Canis lupus PRKACA cAMP-dependent protein kinase catalytic subunit alpha

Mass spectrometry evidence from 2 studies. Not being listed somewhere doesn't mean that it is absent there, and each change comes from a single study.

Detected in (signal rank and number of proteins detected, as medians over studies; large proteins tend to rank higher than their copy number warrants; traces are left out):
* endothelial colony-forming cells: rank 1600 of 7200 (1 study)

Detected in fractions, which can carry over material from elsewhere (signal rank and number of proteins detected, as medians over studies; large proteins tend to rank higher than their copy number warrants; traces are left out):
* ileum, mucus: rank 810 of 3100 (1 study)
* distal colon, mucus: rank 1000 of 3600 (1 study)